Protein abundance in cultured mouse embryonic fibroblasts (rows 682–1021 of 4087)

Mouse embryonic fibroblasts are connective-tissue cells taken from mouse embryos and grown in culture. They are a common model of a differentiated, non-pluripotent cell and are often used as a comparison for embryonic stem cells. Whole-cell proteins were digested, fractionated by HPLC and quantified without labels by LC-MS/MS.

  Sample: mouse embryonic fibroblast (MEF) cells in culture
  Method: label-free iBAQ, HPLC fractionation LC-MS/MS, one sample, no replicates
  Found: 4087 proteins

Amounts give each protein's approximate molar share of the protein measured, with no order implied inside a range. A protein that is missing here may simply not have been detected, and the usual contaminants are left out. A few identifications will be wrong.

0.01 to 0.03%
ATP-binding cassette sub-family E member 1 (Abce1); Complex I assembly factor ACAD9, mitochondrial (Acad9); Medium-chain acyl-CoA ligase ACSF2, mitochondrial (Acsf2); ADP-dependent glucokinase (Adpgk); Acylglycerol kinase, mitochondrial (Agk); Aminoacyl tRNA synthase complex-interacting multifunctional protein 1 (Aimp1); Adenylate kinase 2, mitochondrial (Ak2); Dolichyl-phosphate beta-glucosyltransferase (Alg5); Aminopeptidase N (Anpep); Annexin A4 (Anxa4); AP-2 complex subunit alpha-1 (Ap2a1); AP-2 complex subunit alpha-2 (Ap2a2); AP-2 complex subunit sigma (Ap2s1); DNA repair nuclease/redox regulator APEX1 (Apex1); MICOS complex subunit Mic27 (Apool); ADP-ribosylation factor 5 (Arf5).
ADP-ribosylation factor-like protein 1 (Arl1); cAMP-regulated phosphoprotein 19 (Arpp19); Outer mitochondrial transmembrane helix translocase (Atad1); V-type proton ATPase subunit d 1 (Atp6v0d1); V-type proton ATPase catalytic subunit A (Atp6v1a); V-type proton ATPase subunit B, brain isoform (Atp6v1b2); V-type proton ATPase subunit G 1 (Atp6v1g1); BAG family molecular chaperone regulator 2 (Bag2); Bcl-2 homologous antagonist/killer (Bak1); Branched-chain-amino-acid aminotransferase, mitochondrial (Bcat2); Myc box-dependent-interacting protein 1 (Bin1); Flavin reductase (NADPH) (Blvrb); Bone marrow stromal antigen 2 (Bst2); Mitotic checkpoint protein BUB3 (Bub3); eIF5-mimic protein 2 (Bzw1); Calcyclin-binding protein (Cacybp).
Calcium/calmodulin-dependent protein kinase type II subunit delta (Camk2d); Calpain-2 catalytic subunit (Capn2); Calpastatin (Cast); Caveolae-associated protein 2 (Cavin2); CD44 antigen (Cd44); Protein CDV3 (Cdv3); Calcineurin B homologous protein 1 (Chp1); Chromatin target of PRMT1 protein (Chtop); CDGSH iron-sulfur domain-containing protein 1 (Cisd1); Protein canopy homolog 4 (Cnpy4); Collagen alpha-2(I) chain (Col1a2); Collagen alpha-1(VI) chain (Col6a1); Coatomer subunit epsilon (Cope); Coatomer subunit gamma-1 (Copg1); Cytochrome c oxidase copper chaperone (Cox17); Cytochrome c oxidase subunit 7A2-like, mitochondrial (Cox7a2l).
Cleavage and polyadenylation specificity factor subunit 6 (Cpsf6); Carnitine O-palmitoyltransferase 1, liver isoform (Cpt1a); Carnitine O-palmitoyltransferase 2, mitochondrial (Cpt2); Cellular retinoic acid-binding protein 1 (Crabp1); Protein disulfide isomerase Creld2 (Creld2); Casein kinase II subunit alpha (Csnk2a1); Casein kinase II subunit beta (Csnk2b); CTP synthase 1 (Ctps1); Lysosomal protective protein (Ctsa); Procathepsin L (Ctsl); Cathepsin Z (Ctsz); NADH-cytochrome b5 reductase 1 (Cyb5r1); Cytochrome c1, heme protein, mitochondrial (Cyc1); Lanosterol 14-alpha demethylase (Cyp51a1); Cytochrome P450 7B1 (Cyp7b1); Aspartate--tRNA ligase, cytoplasmic (Dars1).
Dephospho-CoA kinase domain-containing protein (Dcakd); Dynactin subunit 2 (Dctn2); Probable ATP-dependent RNA helicase DDX17 (Ddx17); Nucleolar RNA helicase 2 (Ddx21); Spliceosome RNA helicase Ddx39b (Ddx39b); Probable ATP-dependent RNA helicase DDX6 (Ddx6); Sphingolipid delta(4)-desaturase DES1 (Degs1); Dehydrogenase/reductase SDR family member 1 (Dhrs1); ATP-dependent RNA helicase DHX15 (Dhx15); DnaJ homolog subfamily A member 1 (Dnaja1); DnaJ homolog subfamily C member 10 (Dnajc10); Dynamin-2 (Dnm2); Aspartyl aminopeptidase (Dnpep); Protein dpy-30 homolog (Dpy30); Cytoplasmic dynein 1 light intermediate chain 1 (Dync1li1); Dynein light chain 2, cytoplasmic (Dynll2).
Enoyl-CoA delta isomerase 1, mitochondrial (Eci1); Endothelial differentiation-related factor 1 (Edf1); 116 kDa U5 small nuclear ribonucleoprotein component (Eftud2); Eukaryotic translation initiation factor 2 subunit 2 (Eif2s2); Eukaryotic translation initiation factor 3 subunit A (Eif3a); Eukaryotic translation initiation factor 3 subunit B (Eif3b); Eukaryotic translation initiation factor 3 subunit C (Eif3c); Eukaryotic translation initiation factor 3 subunit D (Eif3d); Eukaryotic translation initiation factor 3 subunit E (Eif3e); Eukaryotic translation initiation factor 3 subunit G (Eif3g); Eukaryotic translation initiation factor 3 subunit H (Eif3h); Eukaryotic translation initiation factor 3 subunit K (Eif3k); Eukaryotic translation initiation factor 3 subunit L (Eif3l); Eukaryotic translation initiation factor 3 subunit M (Eif3m); Eukaryotic translation initiation factor 4E (Eif4e); Eukaryotic translation initiation factor 4 gamma 1 (Eif4g1).
Eukaryotic translation initiation factor 5B (Eif5b); Elongin-B (Elob); Elongin-C (Eloc); ER membrane protein complex subunit 2 (Emc2); Endoplasmic reticulum membrane protein complex subunit 7 (Emc7); ER membrane protein complex subunit 8 (Emc8); Band 4.1-like protein 2 (Epb41l2); Bifunctional glutamate/proline--tRNA ligase (Eprs1); Erlin-2 (Erlin2); S-formylglutathione hydrolase (Esd); Extended synaptotagmin-2 (Esyt2); Electron transfer flavoprotein-ubiquinone oxidoreductase, mitochondrial (Etfdh); RNA-binding protein EWS (Ewsr1); Protein FAM3C (Fam3c); FERM, ARHGEF and pleckstrin domain-containing protein 1 (Farp1); Phenylalanine--tRNA ligase alpha subunit (Farsa).
Ferrochelatase, mitochondrial (Fech); Fermitin family homolog 2 (Fermt2); Four and a half LIM domains protein 3 (Fhl3); Peptidyl-prolyl cis-trans isomerase FKBP14 (Fkbp14); Peptidyl-prolyl cis-trans isomerase FKBP2 (Fkbp2); Peptidyl-prolyl cis-trans isomerase FKBP7 (Fkbp7); Flotillin-1 (Flot1); Flotillin-2 (Flot2); Ferritin light chain 1 (Ftl1); RNA-binding protein FXR1 (Fxr1); Ras GTPase-activating protein-binding protein 2 (G3bp2); Gap junction alpha-1 protein (Gja1); Glutaredoxin-1 (Glrx); Glutaminase kidney isoform, mitochondrial (Gls); Guanine nucleotide-binding protein G(i) subunit alpha-3 (Gnai3); N-acetylglucosamine-6-sulfatase (Gns).
Golgi SNAP receptor complex member 2 (Gosr2); Glycerol-3-phosphate dehydrogenase, mitochondrial (Gpd2); Glutathione peroxidase 1 (Gpx1); Histone H1.3 (H1-3); GDH/6PGL endoplasmic bifunctional protein (H6pd); Histone deacetylase 1 (Hdac1); Hepatoma-derived growth factor (Hdgf); Beta-hexosaminidase subunit alpha (Hexa); 3-hydroxyisobutyrate dehydrogenase, mitochondrial (Hibadh); Hexokinase-1 (Hk1); Hydroxymethylglutaryl-CoA lyase, mitochondrial (Hmgcl); Non-histone chromosomal protein HMG-14 (Hmgn1); Heme oxygenase 2 (Hmox2); Heterogeneous nuclear ribonucleoprotein D-like (Hnrnpdl); Heterogeneous nuclear ribonucleoprotein H2 (Hnrnph2); Heterogeneous nuclear ribonucleoprotein U-like protein 2 (Hnrnpul2).
Heterochromatin protein 1-binding protein 3 (Hp1bp3); Heat shock protein HSP 90-alpha (Hsp90aa1); Isoleucine--tRNA ligase, mitochondrial (Iars2); Insulin-like growth factor 2 mRNA-binding protein 2 (Igf2bp2); Insulin-like growth factor 2 mRNA-binding protein 3 (Igf2bp3); Insulin-like growth factor-binding protein 7 (Igfbp7); Inhibitor of nuclear factor kappa-B kinase-interacting protein (Ikbip); Interleukin enhancer-binding factor 2 (Ilf2); Isochorismatase domain-containing protein 2A (Isoc2a); Laminin subunit beta-1 (Lamb1); Ragulator complex protein LAMTOR4 (Lamtor4); Cytosol aminopeptidase (Lap3); Protein lin-7 homolog C (Lin7c); Lon protease homolog, mitochondrial (Lonp1); Prolow-density lipoprotein receptor-related protein 1 (Lrp1); Leucine-rich PPR motif-containing protein, mitochondrial (Lrpprc).
Cation-dependent mannose-6-phosphate receptor (M6pr); Protein mago nashi homolog (Magoh); Alpha-mannosidase 2 (Man2a1); Amine oxidase [flavin-containing] A (Maoa); Microtubule-associated protein 1 light chain 3 alpha (Map1lc3a); Mitogen-activated protein kinase 1 (Mapk1); Muscleblind-like protein 2 (Mbnl2); Calcium uniporter protein, mitochondrial (Mcu); Methionine aminopeptidase 2 (Metap2); Microsomal glutathione S-transferase 1 (Mgst1); ER membrane protein complex subunit 5 (Mmgt1); Matrix metalloproteinase-14 (Mmp14); 55 kDa erythrocyte membrane protein (Mpp1); C-type mannose receptor 2 (Mrc2); S-methyl-5'-thioadenosine phosphorylase (Mtap); Protein LYRIC (Mtdh).
C-1-tetrahydrofolate synthase, cytoplasmic (Mthfd1); Monofunctional C1-tetrahydrofolate synthase, mitochondrial (Mthfd1l); Metaxin-2 (Mtx2); Major vault protein (Mvp); Neural cell adhesion molecule 1 (Ncam1); NADH dehydrogenase [ubiquinone] 1 alpha subcomplex subunit 10, mitochondrial (Ndufa10); NADH dehydrogenase [ubiquinone] 1 alpha subcomplex subunit 11 (Ndufa11); NADH dehydrogenase [ubiquinone] 1 alpha subcomplex subunit 2 (Ndufa2); NADH dehydrogenase [ubiquinone] 1 alpha subcomplex subunit 7 (Ndufa7); NADH dehydrogenase [ubiquinone] 1 beta subcomplex subunit 11, mitochondrial (Ndufb11); NADH dehydrogenase [ubiquinone] 1 beta subcomplex subunit 5, mitochondrial (Ndufb5); NADH dehydrogenase [ubiquinone] 1 beta subcomplex subunit 7 (Ndufb7); NADH dehydrogenase [ubiquinone] 1 beta subcomplex subunit 8, mitochondrial (Ndufb8); NADH dehydrogenase [ubiquinone] 1 beta subcomplex subunit 9 (Ndufb9); NADH dehydrogenase [ubiquinone] 1 subunit C2 (Ndufc2); NADH dehydrogenase [ubiquinone] iron-sulfur protein 2, mitochondrial (Ndufs2).
NADH dehydrogenase [ubiquinone] iron-sulfur protein 4, mitochondrial (Ndufs4); NADH dehydrogenase [ubiquinone] iron-sulfur protein 7, mitochondrial (Ndufs7); NADH dehydrogenase [ubiquinone] iron-sulfur protein 8, mitochondrial (Ndufs8); NADH dehydrogenase [ubiquinone] flavoprotein 2, mitochondrial (Ndufv2); NADH dehydrogenase [ubiquinone] flavoprotein 3, mitochondrial (Ndufv3); Ubiquitin-like protein NEDD8 (Nedd8); Protein NipSnap homolog 2 (Nipsnap2); Glycylpeptide N-tetradecanoyltransferase 1 (Nmt1); NAD(P) transhydrogenase, mitochondrial (Nnt); BOS complex subunit NOMO1 (Nomo1); H/ACA ribonucleoprotein complex subunit 3 (Nop10); Nucleolar protein 56 (Nop56); Nucleolar protein 58 (Nop58); Nucleoplasmin-3 (Npm3); Neuroplastin (Nptn); Death domain-containing membrane protein NRADD (Nradd).
Nucleobindin-2 (Nucb2); Cleavage and polyadenylation specificity factor subunit 5 (Nudt21); OCIA domain-containing protein 1 (Ociad1); Polyadenylate-binding protein 2 (Pabpn1); Bifunctional phosphoribosylaminoimidazole carboxylase/phosphoribosylaminoimidazole succinocarboxamide synthetase (Paics); PALM2-AKAP2 fusion protein (Pakap); Palladin (Palld); Alpha-parvin (Parva); Prenylcysteine oxidase 1 (Pcyox1); 28 kDa heat- and acid-stable phosphoprotein (Pdap1); 2',5'-phosphodiesterase 12 (Pde12); Platelet-derived growth factor receptor beta (Pdgfrb); Peroxisomal membrane protein PEX14 (Pex14); Phosphoglycerate mutase 1 (Pgam1); Membrane-associated progesterone receptor component 2 (Pgrmc2); Phosphatidylinositol-binding clathrin assembly protein (Picalm).
Peptidyl-prolyl cis-trans isomerase NIMA-interacting 1 (Pin1); 5'-3' exonuclease PLD3 (Pld3); Plasminogen receptor (KT) (Plgrkt); Phospholipid phosphatase 3 (Plpp3); Plastin-3 (Pls3); Serum paraoxonase/lactonase 3 (Pon3); Serine/threonine-protein phosphatase PP1-beta catalytic subunit (Ppp1cb); Serine/threonine-protein phosphatase 2A catalytic subunit alpha isoform (Ppp2ca); Serine/threonine-protein phosphatase 2A 65 kDa regulatory subunit A alpha isoform (Ppp2r1a); Serine/threonine-protein phosphatase 2B catalytic subunit gamma isoform (Ppp3cc); Protein arginine N-methyltransferase 1 (Prmt1); Paired mesoderm homeobox protein 1 (Prrx1); Proteasome subunit alpha type-1 (Psma1); Proteasome subunit alpha type-3 (Psma3); Proteasome subunit alpha type-6 (Psma6); Proteasome subunit beta type-1 (Psmb1).
Proteasome subunit beta type-2 (Psmb2); Proteasome subunit beta type-4 (Psmb4); Proteasome subunit beta type-7 (Psmb7); 26S proteasome regulatory subunit 4 (Psmc1); 26S proteasome regulatory subunit 7 (Psmc2); 26S proteasome regulatory subunit 6A (Psmc3); 26S proteasome regulatory subunit 8 (Psmc5); 26S proteasome regulatory subunit 10B (Psmc6); 26S proteasome non-ATPase regulatory subunit 11 (Psmd11); 26S proteasome non-ATPase regulatory subunit 14 (Psmd14); 26S proteasome non-ATPase regulatory subunit 2 (Psmd2); 26S proteasome non-ATPase regulatory subunit 4 (Psmd4); 26S proteasome non-ATPase regulatory subunit 7 (Psmd7); Prostaglandin E synthase (Ptges); Peptidyl-tRNA hydrolase 2, mitochondrial (Ptrh2); Transcriptional activator protein Pur-alpha (Pura).
Ras-related protein Rab-1B (Rab1b); Ras-related protein Rab-35 (Rab35); Ras-related protein Rab-8A (Rab8a); Double-strand-break repair protein rad21 homolog (Rad21); RNA-binding protein 8A (Rbm8a); Regulator of chromosome condensation (Rcc1); Protein RCC2 (Rcc2); Retinol dehydrogenase 11 (Rdh11); Protein RER1 (Rer1); Rho-related GTP-binding protein RhoG (Rhog); Ribonuclease inhibitor (Rnh1); Ras-related protein R-Ras2 (Rras2); RuvB-like 1 (Ruvbl1); Small COPII coat GTPase SAR1B (Sar1b); Secretory carrier-associated membrane protein 3 (Scamp3); Stromal cell-derived factor 2 (Sdf2).
Signal peptidase complex catalytic subunit SEC11A (Sec11a); Translocation protein SEC63 homolog (Sec63); Selenoprotein F (Selenof); Selenoprotein M (Selenom); Sentrin-specific protease 3 (Senp3); Septin-5 (Septin5); Septin-8 (Septin8); Serpin B6 (Serpinb6); Splicing factor 1 (Sf1); SH3 domain-containing kinase-binding protein 1 (Sh3kbp1); Sigma non-opioid intracellular receptor 1 (Sigmar1); S-phase kinase-associated protein 1 (Skp1); Electrogenic aspartate/glutamate antiporter SLC25A12, mitochondrial (Slc25a12); Mitochondrial adenyl nucleotide antiporter SLC25A24 (Slc25a24); Amino acid transporter heavy chain SLC3A2 (Slc3a2); SWI/SNF-related matrix-associated actin-dependent regulator of chromatin subfamily E member 1 (Smarce1).
Synaptosomal-associated protein 23 (Snap23); U5 small nuclear ribonucleoprotein 40 kDa protein (Snrnp40); U1 small nuclear ribonucleoprotein 70 kDa (Snrnp70); U1 small nuclear ribonucleoprotein A (Snrpa); U2 small nuclear ribonucleoprotein A' (Snrpa1); Small nuclear ribonucleoprotein-associated protein B (Snrpb); Superoxide dismutase [Cu-Zn] (Sod1); Signal peptidase complex subunit 3 (Spcs3); Signal recognition particle 14 kDa protein (Srp14); Serine/arginine-rich splicing factor 10 (Srsf10); Serine/arginine-rich splicing factor 6 (Srsf6); Lupus La protein homolog (Ssb); Metalloreductase STEAP3 (Steap3); Stomatin-like protein 2, mitochondrial (Stoml2); Serine-threonine kinase receptor-associated protein (Strap); Syntaxin-12 (Stx12).
Succinate--CoA ligase [GDP-forming] subunit beta, mitochondrial (Suclg2); Tax1-binding protein 3 (Tax1bp3); Mitochondrial import inner membrane translocase subunit Tim8 A (Timm8a1); Mitochondrial import inner membrane translocase subunit Tim9 (Timm9); Transmembrane 9 superfamily member 3 (Tm9sf3); Transmembrane 9 superfamily member 4 (Tm9sf4); Calcium load-activated calcium channel (Tmco1); Transmembrane emp24 domain-containing protein 3 (Tmed3); Transmembrane emp24 domain-containing protein 5 (Tmed5); Transmembrane protein 119 (Tmem119); Transmembrane protein 214 (Tmem214); Transmembrane protein 33 (Tmem33); Lamina-associated polypeptide 2, isoforms beta/delta/epsilon/gamma (Tmpo); Protein disulfide-isomerase TMX3 (Tmx3); Mitochondrial import receptor subunit TOM20 homolog (Tomm20); Mitochondrial import receptor subunit TOM5 homolog (Tomm5).
Mitochondrial import receptor subunit TOM6 homolog (Tomm6); Mitochondrial import receptor subunit TOM70 (Tomm70); Torsin-1A-interacting protein 1 (Tor1aip1); Tripeptidyl-peptidase 1 (Tpp1); Transformer-2 protein homolog beta (Tra2b); Tubulin alpha-1C chain (Tuba1c); Thioredoxin-like protein 1 (Txnl1); Splicing factor U2AF 35 kDa subunit (U2af1); Ubiquitin-associated protein 2-like (Ubap2l); Ubiquitin-conjugating enzyme E2 D3 (Ube2d3); UDP-glucose 6-dehydrogenase (Ugdh); Regulator of nonsense transcripts 1 (Upf1); Ubiquinol-cytochrome c reductase complex assembly factor 4 (Uqcc4); Vesicle-associated membrane protein 3 (Vamp3); Vesicle-associated membrane protein 8 (Vamp8); Valine--tRNA ligase (Vars1).
Vacuolar protein sorting-associated protein 29 (Vps29); Vacuolar protein sorting-associated protein 35 (Vps35); Protein wntless homolog (Wls); Protein YIF1B (Yif1b).